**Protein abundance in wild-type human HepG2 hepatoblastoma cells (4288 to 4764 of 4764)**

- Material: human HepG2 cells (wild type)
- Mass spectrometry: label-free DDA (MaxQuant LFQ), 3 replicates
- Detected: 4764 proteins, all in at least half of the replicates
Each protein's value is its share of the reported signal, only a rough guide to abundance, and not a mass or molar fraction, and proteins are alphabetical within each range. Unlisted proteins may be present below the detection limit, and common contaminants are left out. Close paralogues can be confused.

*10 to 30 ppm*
- ABCB1
- ABCC4
- ABCG2
- ABHD17B
- ABLIM1
- ABR
- ABT1
- ACTR5
- ADD1
- ADD3
- AGPAT1
- AGPAT5
- AIDA
- AKT1
- ALDH3B1
- ALG6
- ALG9
- ALKBH2
- AMDHD2
- APOBEC3B
- APTX
- ARFRP1
- ARHGAP12
- ARHGAP21
- ARHGEF10
- ARPIN
- ASAP2
- ASRGL1
- ATAD2
- ATF2
- ATG16L1
- ATM
- ATP13A3
- ATP7A
- ATRX
- ATXN7L3B
- AXL
- BCAM
- BCAP29
- BCAR1
- BCL2L1
- BDH1
- BLOC1S1
- BMI1
- BOLA1
- BRD7
- BRD8
- BSDC1
- C11orf68
- C1GALT1C1
- C1orf52
- C2orf49
- C5orf24
- CAMK1
- CAMSAP1
- CARNMT1
- CASC3
- CASP2
- CBX4
- CCDC9
- CCDC93
- CCZ1/CCZ1B
- CD83
- CDC42BPA
- CDCA2
- CDCP1
- CDK5RAP1
- CDKN1C
- CDT1
- CEBPD
- CFAP36
- CGGBP1
- CHKA
- CHST14
- CHUK
- CIAO2A
- CIP2A
- CIZ1
- CLP1
- CNNM3
- CNOT6L
- COG6
- COQ7
- CRELD2
- DCTN5
- DDHD2
- DENND10/DENND10P1
- DHX40
- DICER1
- DIPK2A
- DNAAF10
- DNAJC17
- DUS2
- DUSP9
- DYRK1A
- EDEM3
- EHHADH
- EIF1AD
- EIF2AK4
- ELL
- EML3
- EOGT
- EPS15
- ERAP1
- ERCC5
- ERCC6L
- ESS2
- FAM114A2
- FASTKD1
- FASTKD3
- FBN2
- FBXL6
- FBXO30
- FBXO4
- FCHO2
- FDX2
- FHIP2A
- FIRRM
- FKBP14
- FKBP7
- FLYWCH1
- FRYL
- FSAF1
- FSTL1
- FTSJ1
- FYCO1
- GAK
- GALNS
- GFER
- GLMP
- GNA14
- GNB1L
- GOLM2
- GORAB
- GPR108
- GSTT2B/GSTT2
- GTF2H3
- GTPBP6
- HAUS5
- HELZ
- HERC4
- HERC5
- HIF1AN
- HMCES
- HMGXB4
- HPF1
- HSPA12A
- IAH1
- ID1
- INTS12
- INTS15
- INTS4
- INTS5
- IREB2
- KANK2
- KCNAB2
- KIF13A
- KIN
- KLC4
- KLHL13/KLHL9
- KMT2A
- KTI12
- KYAT1
- LCMT2
- LENG1
- LENG9
- LETMD1
- LMF2
- LPGAT1
- LRRC1
- LYPD3
- MACO1
- MAN1A2
- MAOB
- MAP2K4
- MARCHF6
- MARK3
- MARS2
- MCCC1
- MCEE
- MEAK7
- MED21
- MED23
- MED24
- MED25
- MED9
- MELTF
- METTL9
- MFSD5
- MIEF1
- MIOS
- MKLN1
- MPDZ
- MRPL57
- MRS2
- MTFR1
- MTMR12
- MUC1
- NABP2
- NBAS
- NBEAL2
- NCOA3
- NDC80
- NEDD4L
- NES
- NF2
- NGLY1
- NLRX1
- NR2C2
- NSL1
- NSMCE3
- NSUN4
- NUB1
- NUDT8
- NUMBL
- NUS1
- ODR4
- OSBPL3
- OTUD4
- OTUD5
- P3H2
- PALS1
- PARD3
- PCCA
- PCIF1
- PDK1
- PHC2
- PHF14
- PHKA2
- PI4KA
- PI4KB
- PIAS1
- PIGA
- PISD
- PITHD1
- PKP4
- PLA2G15
- PLCB4
- PLEKHA6
- PLEKHH3
- PLPP3
- PLSCR1
- PNKP
- PNPLA8
- POLB
- POLR1F
- POP4
- PPIL2
- PPP6R2
- PRKAR1B
- PRMT7
- PROS1
- PTP4A1
- PTRH1
- PYGO2
- QNG1
- QRSL1
- RAB20
- RAB23
- RAB33B
- RAB43
- RAD9A
- RAF1
- RAPGEF6
- RARS2
- RB1CC1
- RBIS
- RBM4B
- RBM7
- RCN3
- RELCH
- RETREG2
- RFK
- RIOK2
- RNASEH1
- RNGTT
- RPAP1
- RPTOR
- RRAGC/RRAGD
- RSF1
- RTCA
- SCAI
- SCAP
- SCFD2
- SCML2
- SEMA3B
- SGMS1
- SH3D19
- SH3GLB1
- SIRT1
- SLC19A1
- SLC20A2
- SLC46A1
- SLC7A11
- SLC9A6
- SMAD4
- SMARCAD1
- SMIM20
- SMYD2
- SMYD3
- SNX7
- SORBS2
- SP100
- SRCAP
- SRGAP2
- SSNA1
- ST3GAL4
- STAMBPL1
- STARD7
- STRIP1
- STRN4
- SUDS3
- TADA2B
- TAF6L
- TAF9
- TANGO6
- TAOK3
- TARBP1
- TARBP2
- TBC1D23
- TCAF1
- TCF25
- TFAP4
- THAP12
- TLCD1
- TLK1
- TLN2
- TMEM120A
- TNIP1
- TOMM40L
- TOR2A
- TOR4A
- TRAF7
- TRAFD1
- TRAM2
- TRAPPC3
- TRAPPC4
- TRIM27
- TRIO
- TRIOBP
- TRIT1
- TRMT5
- TSR3
- TTC39C
- TTI2
- UBE2R2
- UBP1
- UCKL1
- UNC13D
- UQCC1
- USE1
- USP11
- USP34
- USP4
- UTP23
- VPS16
- VPS26C
- VPS33A
- VPS36
- WARS2
- WFS1
- WIPF2
- WIPI2
- ZBTB21
- ZFC3H1
- ZFYVE16
- ZNF106
- ZNF24
- ZNF281
- ZNF830
- ZWILCH

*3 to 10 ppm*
- ABTB2
- ACBD6
- ACTR8
- ADCY9
- ANKRD2
- ANKS1A
- ARID4B
- ARMC10
- ARMC9
- ARSB
- ARV1
- ATF6
- BTD
- C19orf47
- C2CD2
- CABLES1
- CAMK1D
- CAPN7
- CCPG1
- CDK8/CDK19
- CHD7
- CHEK1
- COMMD1
- CYP2S1
- CYTH1
- DHRS11
- ELP4
- ENO3
- ERCC4
- ERF
- F8A1
- FIBP
- FOXK2
- GCFC2
- GIT2
- GTPBP8
- HDDC3
- HDHD2
- HEATR5B
- HEATR6
- INTS8
- KANK1
- KIRREL1
- LIX1L
- LRCH4
- MCTP2
- MCUR1
- MED16
- MLF2
- MOB2
- MPHOSPH8
- MTX3
- NAA80
- NBEAL1
- NEDD1
- NFKBIB
- NRP2
- OMA1
- P3H3
- PDCD2
- PDCL
- PIK3C2B
- POFUT2
- POLE2
- PPP3CB
- PRDM10
- RAB22A
- RAB8B
- RABL6
- RANBP10
- RASAL2
- RCCD1
- RINT1
- RMND1
- RNF121
- SAMD9
- SCIN
- SCNM1
- SIRT6
- SKP2
- SLC12A3
- SOWAHC
- SRR
- SYDE1
- TADA3
- TAFAZZIN
- TBC1D17
- TCP11L1
- TGFBR1
- TGFBR3
- THNSL1
- TNFRSF1A
- TSPAN14
- TTC28
- UAP1L1
- UBAP1
- UBE2J2
- ULK3
- UPRT
- VPS50
- WNT5A
- XPC
- XPO4
- ZBTB33
- ZNF217
- ZNF512B